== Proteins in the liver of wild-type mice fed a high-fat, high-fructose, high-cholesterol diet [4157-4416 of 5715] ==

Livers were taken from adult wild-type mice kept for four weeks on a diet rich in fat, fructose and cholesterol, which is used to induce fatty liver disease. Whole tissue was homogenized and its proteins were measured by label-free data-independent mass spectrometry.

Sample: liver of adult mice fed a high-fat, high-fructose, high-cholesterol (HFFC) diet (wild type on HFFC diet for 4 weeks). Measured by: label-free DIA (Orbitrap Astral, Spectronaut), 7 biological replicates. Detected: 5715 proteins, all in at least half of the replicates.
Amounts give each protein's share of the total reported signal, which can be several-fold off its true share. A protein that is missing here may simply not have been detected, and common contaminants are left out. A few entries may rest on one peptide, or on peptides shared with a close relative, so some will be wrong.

4157. Lxn Latexin | 11 ppm
4158. Nup85 Nuclear pore complex protein Nup85 | 11 ppm
4159. Slx9 Ribosome biogenesis protein SLX9 homolog | 11 ppm
4160. Garem1 GRB2-associated and regulator of MAPK protein | 11 ppm, seen in 5 of 7
4161. Mlkl Mixed lineage kinase domain-like protein | 11 ppm
4162. Tmed3 Transmembrane emp24 domain-containing protein 3 | 11 ppm, seen in 6 of 7
4163. Airim AFG2-interacting ribosome maturation factor | 11 ppm
4164. Vps52 Vacuolar protein sorting-associated protein 52 homolog | 11 ppm
4165. Gls Glutaminase kidney isoform, mitochondrial | 11 ppm, seen in 6 of 7
4166. Rbm12 RNA-binding protein 12 | 11 ppm
4167. Prkab1 5'-AMP-activated protein kinase subunit beta-1 | 11 ppm
4168. Stx6 Syntaxin-6 | 11 ppm
4169. Stx17 Syntaxin-17 | 11 ppm
4170. Carm1 Histone-arginine methyltransferase CARM1 | 11 ppm, seen in 6 of 7
4171. Ank3 Ankyrin-3 | 11 ppm
4172. Usp46/Usp12 Ubiquitin carboxyl-terminal hydrolase 46 | 11 ppm
4173. Thoc2 THO complex subunit 2 | 11 ppm
4174. Myo9b Unconventional myosin-IXb | 11 ppm
4175. Gsk3a Glycogen synthase kinase-3 alpha | 11 ppm
4176. Nanp N-acylneuraminate-9-phosphatase | 11 ppm
4177. Cacul1 CDK2-associated and cullin domain-containing protein 1 | 11 ppm
4178. Irgm2 Immunity-related GTPase family M protein 2 | 11 ppm
4179. Oxct1 Succinyl-CoA:3-ketoacid coenzyme A transferase 1, mitochondrial | 11 ppm, seen in 6 of 7
4180. Vps39 Vam6/Vps39-like protein | 11 ppm
4181. Ddhd2 Triacylglycerol hydrolase DDHD2 | 11 ppm
4182. Mtx3 Metaxin | 11 ppm
4183. Usp30 Ubiquitin carboxyl-terminal hydrolase 30 | 11 ppm
4184. Tom1l1 TOM1-like protein 1 | 11 ppm
4185. Tmub1 Transmembrane and ubiquitin-like domain-containing protein 1 | 11 ppm, seen in 6 of 7
4186. Vamp3 Vesicle-associated membrane protein 3 | 11 ppm
4187. Commd9 COMM domain-containing protein 9 | 11 ppm
4188. Ipo11 Importin-11 | 11 ppm
4189. Smarcd2 SWI/SNF-related matrix-associated actin-dependent regulator of chromatin subfamily D member 2 | 11 ppm
4190. Cstf1 Cleavage stimulation factor subunit 1 | 11 ppm
4191. Stag1 Cohesin subunit SA-1 | 11 ppm
4192. Pald1 Paladin | 11 ppm
4193. Eepd1 Endonuclease/exonuclease/phosphatase family domain-containing protein 1 | 11 ppm
4194. Fgl1 Fibrinogen-like protein 1 | 11 ppm, seen in 6 of 7
4195. Necap2 Adaptin ear-binding coat-associated protein 2 | 11 ppm
4196. Rpl37 Large ribosomal subunit protein eL37 | 11 ppm
4197. Erlin1 Erlin-1 | 11 ppm
4198. Kpna2 Importin subunit alpha-1 | 11 ppm
4199. Srpk2 SRSF protein kinase 2 | 11 ppm
4200. Golph3l Golgi phosphoprotein 3-like | 11 ppm, seen in 6 of 7
4201. Abca1 Phospholipid-transporting ATPase ABCA1 | 11 ppm
4202. Cd5l CD5 antigen-like | 11 ppm
4203. Naa40 N-alpha-acetyltransferase 40 | 11 ppm
4204. Rpl22l1 Ribosomal protein eL22-like 1 | 11 ppm
4205. Xrcc1 DNA repair protein XRCC1 | 11 ppm, seen in 5 of 7
4206. Nelfa Negative elongation factor A | 11 ppm
4207. Cdc73 Parafibromin | 11 ppm
4208. Pld4 5'-3' exonuclease PLD4 | 11 ppm
4209. Zdhhc5 Palmitoyltransferase ZDHHC5 | 11 ppm
4210. Utp18 U3 small nucleolar RNA-associated protein 18 homolog | 10 ppm
4211. Hnrnph3 Heterogeneous nuclear ribonucleoprotein H3 | 10 ppm
4212. Mrpl48 Large ribosomal subunit protein mL48 | 10 ppm
4213. Prkd3 Serine/threonine-protein kinase D3 | 10 ppm
4214. Trex1 Three-prime repair exonuclease 1 | 10 ppm
4215. Rnaseh2c Ribonuclease H2 subunit C | 10 ppm
4216. Ralbp1 RalA-binding protein 1 | 10 ppm
4217. Ndrg1 Protein NDRG1 | 10 ppm
4218. Impact Protein IMPACT | 10 ppm
4219. Dffa DNA fragmentation factor subunit alpha | 10 ppm, seen in 6 of 7
4220. Washc5 WASH complex subunit 5 | 10 ppm
4221. Pdzd11 PDZ domain-containing protein 11 | 10 ppm, seen in 6 of 7
4222. Hook1 Protein Hook homolog 1 | 10 ppm
4223. Mrtfb Myocardin-related transcription factor B | 10 ppm
4224. Supt6h Transcription elongation factor SPT6 | 10 ppm
4225. Nudt3 Diphosphoinositol polyphosphate phosphohydrolase 1 | 10 ppm
4226. Smim12 Small integral membrane protein 12 | 10 ppm
4227. Pgpep1 Pyroglutamyl-peptidase 1 | 10 ppm, seen in 6 of 7
4228. Ctps1 CTP synthase 1 | 10 ppm
4229. Retreg2 Reticulophagy regulator 2 | 10 ppm
4230. Gbp9 Guanylate-binding protein 9 | 10 ppm
4231. Adck1 AarF domain-containing protein kinase 1 | 10 ppm
4232. Slco2a1 Solute carrier organic anion transporter family member 2A1 | 10 ppm
4233. Trappc11 Trafficking protein particle complex subunit 11 | 10 ppm
4234. Cog1 Conserved oligomeric Golgi complex subunit 1 | 10 ppm
4235. Polr2e DNA-directed RNA polymerases I, II, and III subunit RPABC1 | 10 ppm
4236. Sdf4 45 kDa calcium-binding protein | 10 ppm, seen in 6 of 7
4237. Pdcl Phosducin-like protein | 10 ppm
4238. F13a1 Coagulation factor XIII A chain | 10 ppm
4239. Dipk2a Divergent protein kinase domain 2A | 10 ppm
4240. Slc30a7 Zinc transporter 7 | 10 ppm, seen in 6 of 7
4241. Nop10 H/ACA ribonucleoprotein complex subunit 3 | 10 ppm
4242. Dnph1 5-hydroxymethyl-dUMP N-hydrolase | 10 ppm
4243. Rbbp6 E3 ubiquitin-protein ligase RBBP6 | 10 ppm
4244. Mvd Diphosphomevalonate decarboxylase | 10 ppm
4245. Vbp1 Prefoldin subunit 3 | 10 ppm
4246. Snx18 Sorting nexin-18 | 10 ppm
4247. Cnp 2',3'-cyclic-nucleotide 3'-phosphodiesterase | 10 ppm
4248. Wars2 Tryptophan--tRNA ligase, mitochondrial | 10 ppm
4249. Dnttip2 Deoxynucleotidyltransferase terminal-interacting protein 2 | 10 ppm
4250. Mbd5 Methyl-CpG-binding domain protein 5 | 10 ppm, seen in 6 of 7
4251. Znf598 E3 ubiquitin-protein ligase ZNF598 | 10 ppm
4252. Rps19bp1 Active regulator of SIRT1 | 10 ppm
4253. Vma22 Vacuolar ATPase assembly protein VMA22 | 10 ppm
4254. Minpp1 Multiple inositol polyphosphate phosphatase 1 | 10 ppm
4255. Ctsc Dipeptidyl peptidase 1 | 10 ppm
4256. Ptpn23 Tyrosine-protein phosphatase non-receptor type 23 | 10 ppm
4257. Cog3 Conserved oligomeric Golgi complex subunit 3 | 10 ppm
4258. Strn4 Striatin-4 | 10 ppm
4259. Hk1 Hexokinase-1 | 10 ppm
4260. Tmem63b Mechanosensitive cation channel TMEM63B | 10 ppm
4261. Slc25a51 Mitochondrial nicotinamide adenine dinucleotide transporter SLC25A51 | 10 ppm
4262. Gosr2 Golgi SNAP receptor complex member 2 | 10 ppm
4263. Baz1b Tyrosine-protein kinase BAZ1B | 10 ppm
4264. Rad21 Double-strand-break repair protein rad21 homolog | 10 ppm
4265. Cldnd1 Claudin domain-containing protein 1 | 10 ppm, seen in 6 of 7
4266. Gemin5 Gem-associated protein 5 | 10 ppm
4267. Thoc6 THO complex subunit 6 homolog | 10 ppm
4268. Or7c19 Olfactory receptor | 10 ppm, seen in 6 of 7
4269. Aven Cell death regulator Aven | 10 ppm
4270. Rnf123 E3 ubiquitin-protein ligase RNF123 | 10 ppm
4271. Tle5 TLE family member 5 | 10 ppm, seen in 6 of 7
4272. Tmem168 Transmembrane protein 168 | 10 ppm
4273. Fcn1 Ficolin-1 | 10 ppm
4274. Pwp1 Periodic tryptophan protein 1 homolog | 10 ppm
4275. Trappc1 Trafficking protein particle complex subunit 1 | 10 ppm, seen in 6 of 7
4276. Fas Tumor necrosis factor receptor superfamily member 6 | 10 ppm
4277. Nifk MKI67 FHA domain-interacting nucleolar phosphoprotein | 10 ppm, seen in 6 of 7
4278. Nelfcd Negative elongation factor D | 10 ppm
4279. Fabp7 Fatty acid-binding protein, brain | 10 ppm
4280. Tango2 Transport and Golgi organization 2 homolog | 10 ppm
4281. P01631 Ig kappa chain V-II region 26-10 | 10 ppm, seen in 5 of 7
4282. Plod3 Multifunctional procollagen lysine hydroxylase and glycosyltransferase LH3 | 10 ppm
4283. Mief1 Mitochondrial dynamics protein MID51 | 10 ppm
4284. Wdr73 Integrator complex assembly factor WDR73 | 10 ppm
4285. F11 Coagulation factor XI | 10 ppm, seen in 6 of 7
4286. Emcn Endomucin | 10 ppm
4287. Ugt1a5 UDP-glucuronosyltransferase | 10 ppm
4288. Myl6b Myosin light chain 6B | 10 ppm, seen in 4 of 7
4289. Pkn2 Serine/threonine-protein kinase N2 | 10 ppm
4290. Muc16 Mucin 16 | 10 ppm, seen in 6 of 7
4291. Scaf4 SR-related and CTD-associated factor 4 | 10 ppm
4292. Esam Endothelial cell-selective adhesion molecule | 10 ppm, seen in 6 of 7
4293. Limd1 LIM domain-containing protein 1 | 10 ppm
4294. Wdr18 WD repeat-containing protein 18 | 10 ppm
4295. Cant1 Soluble calcium-activated nucleotidase 1 | 10 ppm, seen in 6 of 7
4296. Cda Cytidine deaminase | 10 ppm
4297. Actr10 Actin-related protein 10 | 10 ppm
4298. Ccdc50 Coiled-coil domain-containing protein 50 | 10 ppm
4299. Sptlc1 Serine palmitoyltransferase 1 | 9.9 ppm
4300. Taf15 TAF15 RNA polymerase II, TATA box binding protein (TBP)-associated factor | 9.9 ppm
4301. Ano10 Anoctamin-10 | 9.9 ppm
4302. Slc25a44 Solute carrier family 25 member 44 | 9.9 ppm
4303. Supt5h Transcription elongation factor SPT5 | 9.9 ppm
4304. Rnf40 E3 ubiquitin-protein ligase BRE1B | 9.9 ppm
4305. Il16 Pro-interleukin-16 | 9.9 ppm
4306. Vps18 Vacuolar protein sorting-associated protein 18 homolog | 9.9 ppm
4307. Man1b1 Endoplasmic reticulum mannosyl-oligosaccharide 1,2-alpha-mannosidase | 9.9 ppm, seen in 5 of 7
4308. Trmt2a tRNA (uracil-5-)-methyltransferase homolog A | 9.9 ppm
4309. Dtd2 D-aminoacyl-tRNA deacylase 2 | 9.9 ppm
4310. IntS13 Integrator complex subunit 13 | 9.9 ppm
4311. Wapl Wings apart-like protein homolog | 9.9 ppm
4312. Mmgt1 ER membrane protein complex subunit 5 | 9.8 ppm, seen in 6 of 7
4313. Slc20a2 Sodium-dependent phosphate transporter 2 | 9.8 ppm
4314. Tns3 Tensin-3 | 9.8 ppm
4315. Xrn1 5'-3' exoribonuclease 1 | 9.8 ppm
4316. Pnp2 Purine nucleoside phosphorylase | 9.8 ppm, seen in 6 of 7
4317. Tor1b Torsin-1B | 9.8 ppm
4318. Rin3 Ras and Rab interactor 3 | 9.8 ppm
4319. Polr2c DNA-directed RNA polymerase II subunit RPB3 | 9.8 ppm
4320. Pomp Proteasome maturation protein | 9.8 ppm
4321. Hira Protein HIRA | 9.8 ppm
4322. Cog8 Conserved oligomeric Golgi complex subunit 8 | 9.8 ppm
4323. Prpf38b Pre-mRNA-splicing factor 38B | 9.8 ppm, seen in 5 of 7
4324. Unc119b Protein unc-119 homolog B | 9.8 ppm
4325. Zcchc8 Zinc finger CCHC domain-containing protein 8 | 9.8 ppm
4326. Secisbp2 Selenocysteine insertion sequence-binding protein 2 | 9.8 ppm
4327. Mgmt Methylated-DNA--protein-cysteine methyltransferase | 9.7 ppm
4328. Epn2 Epsin-2 | 9.7 ppm
4329. Plod1 Procollagen-lysine,2-oxoglutarate 5-dioxygenase 1 | 9.7 ppm
4330. Trim2 Tripartite motif-containing protein 2 | 9.7 ppm
4331. Cyb561d2 Transmembrane reductase CYB561D2 | 9.7 ppm
4332. Tars3 Threonine--tRNA ligase 2, cytoplasmic | 9.7 ppm
4333. Palm Paralemmin-1 | 9.7 ppm
4334. Znf638 Zinc finger protein 638 | 9.7 ppm
4335. P06344 H-2 class II histocompatibility antigen, A-U beta chain | 9.7 ppm, seen in 6 of 7
4336. Derpc Decreased expression in renal and prostate cancer protein | 9.7 ppm
4337. Tmem134 Transmembrane protein 134 | 9.7 ppm, seen in 5 of 7
4338. Lsp1 Lymphocyte-specific protein 1 | 9.6 ppm
4339. Selenos Selenoprotein S | 9.6 ppm
4340. Nup133 Nuclear pore complex protein Nup133 | 9.6 ppm
4341. Ocln Occludin | 9.6 ppm
4342. Lmo7 LIM domain only 7 | 9.6 ppm
4343. Exosc5 Exosome complex component RRP46 | 9.6 ppm
4344. Ifrd2 Interferon-related developmental regulator 2 | 9.6 ppm
4345. Pigt GPI-anchor transamidase component PIGT | 9.6 ppm, seen in 6 of 7
4346. Raver1 Ribonucleoprotein PTB-binding 1 | 9.5 ppm
4347. G0s2 G0/G1 switch protein 2 | 9.5 ppm
4348. Thy1 Thy-1 membrane glycoprotein | 9.5 ppm, seen in 4 of 7
4349. Polb DNA polymerase beta | 9.5 ppm, seen in 5 of 7
4350. Htt Huntingtin | 9.5 ppm
4351. Rapgef4 Rap guanine nucleotide exchange factor 4 | 9.5 ppm
4352. Fn3krp Ketosamine-3-kinase | 9.5 ppm
4353. Lpl Lipoprotein lipase | 9.5 ppm
4354. Cnot2 CCR4-NOT transcription complex subunit 2 | 9.5 ppm
4355. Mcur1 Mitochondrial calcium uniporter regulator 1 | 9.5 ppm, seen in 6 of 7
4356. Irf9 Interferon regulatory factor 9 | 9.5 ppm, seen in 6 of 7
4357. Cpb2 Carboxypeptidase B2 | 9.5 ppm
4358. Niban2 Protein Niban 2 | 9.5 ppm
4359. Mepce 7SK snRNA methylphosphate capping enzyme | 9.5 ppm
4360. Wdr36 WD repeat domain 36 | 9.5 ppm
4361. Vps53 Vacuolar protein sorting-associated protein 53 homolog | 9.5 ppm
4362. Exosc9 Exosome complex component RRP45 | 9.5 ppm
4363. Cdkn2aipnl CDKN2AIP N-terminal-like protein | 9.5 ppm
4364. Niban1 Protein Niban 1 | 9.4 ppm
4365. Tra2a Transformer-2 protein homolog alpha | 9.4 ppm, seen in 6 of 7
4366. Praf2 PRA1 family protein 2 | 9.4 ppm, seen in 6 of 7
4367. Znf622 Cytoplasmic 60S subunit biogenesis factor ZNF622 | 9.4 ppm
4368. Nol9 Polynucleotide 5'-hydroxyl-kinase NOL9 | 9.4 ppm
4369. Ppfia1 Ppfia1 protein | 9.4 ppm
4370. Pkn1 Serine/threonine-protein kinase N1 | 9.4 ppm
4371. Opa3 Optic atrophy 3 protein homolog | 9.4 ppm, seen in 5 of 7
4372. Ciao2a Cytosolic iron-sulfur assembly component 2A | 9.4 ppm
4373. Maco1 Macoilin | 9.4 ppm
4374. Chka Choline kinase alpha | 9.4 ppm
4375. Klc2 Kinesin light chain 2 | 9.4 ppm
4376. Arvcf Splicing regulator ARVCF | 9.4 ppm
4377. Dapk2 Death-associated protein kinase 2 | 9.4 ppm, seen in 6 of 7
4378. Wdr45 WD repeat domain phosphoinositide-interacting protein 4 | 9.4 ppm, seen in 6 of 7
4379. Cnot11 CCR4-NOT transcription complex subunit 11 | 9.4 ppm
4380. Nudcd1 NudC domain-containing protein 1 | 9.4 ppm
4381. Wrnip1 ATPase WRNIP1 | 9.4 ppm
4382. Sipa1 Signal-induced proliferation-associated protein 1 | 9.4 ppm, seen in 6 of 7
4383. Crbn Protein cereblon | 9.3 ppm
4384. Sidt2 SID1 transmembrane family member 2 | 9.3 ppm
4385. Reps2 RalBP1-associated Eps domain-containing protein 2 | 9.3 ppm
4386. Slc35e1 Solute carrier family 35 member E1 | 9.3 ppm
4387. Wdr3 WD repeat-containing protein 3 | 9.3 ppm, seen in 6 of 7
4388. Lamtor2 Ragulator complex protein LAMTOR2 | 9.3 ppm
4389. Nbr1 Next to BRCA1 gene 1 protein | 9.3 ppm
4390. Ifi204 Interferon-activable protein 204 | 9.3 ppm
4391. Synrg Synergin gamma | 9.3 ppm
4392. Clptm1l Lipid scramblase CLPTM1L | 9.3 ppm, seen in 6 of 7
4393. Vcam1 Vascular cell adhesion protein 1 | 9.3 ppm
4394. Gpihbp1 Glycosylphosphatidylinositol-anchored high density lipoprotein-binding protein 1 | 9.3 ppm
4395. Heatr5b HEAT repeat-containing protein 5B | 9.3 ppm
4396. Ilkap Integrin-linked kinase-associated serine/threonine phosphatase 2C | 9.3 ppm
4397. Tigar Fructose-2,6-bisphosphatase TIGAR | 9.3 ppm
4398. Mrto4 mRNA turnover protein 4 homolog | 9.3 ppm, seen in 6 of 7
4399. Reps1 RalBP1-associated Eps domain-containing protein 1 | 9.2 ppm
4400. Chuk Inhibitor of nuclear factor kappa-B kinase subunit alpha | 9.2 ppm
4401. Chchd1 Small ribosomal subunit protein mS37 | 9.2 ppm
4402. Slc25a46 Mitochondrial outer membrane protein SLC25A46 | 9.2 ppm
4403. Prcp Lysosomal Pro-X carboxypeptidase | 9.2 ppm
4404. Rabgef1 Rab5 GDP/GTP exchange factor | 9.2 ppm
4405. Ablim1 Actin-binding LIM protein 1 | 9.2 ppm
4406. Mvk Mevalonate kinase | 9.2 ppm
4407. Upf2 Regulator of nonsense transcripts 2 | 9.2 ppm
4408. Fip1l1 Pre-mRNA 3'-end-processing factor FIP1 | 9.2 ppm
4409. Ash2l Set1/Ash2 histone methyltransferase complex subunit ASH2 | 9.2 ppm
4410. Mad1l1 Mitotic spindle assembly checkpoint protein MAD1 | 9.2 ppm
4411. Mbnl1 Muscleblind-like protein 1 | 9.1 ppm
4412. Tsc22d3 TSC22 domain family protein 3 | 9.1 ppm, seen in 6 of 7
4413. Gdap2 Ganglioside-induced differentiation-associated protein 2 | 9.1 ppm
4414. Ercc2 General transcription and DNA repair factor IIH helicase subunit XPD | 9.1 ppm
4415. Ngef Ephexin-1 | 9.1 ppm
4416. Asap1 Arf-GAP with SH3 domain, ANK repeat and PH domain-containing protein 1 | 9.1 ppm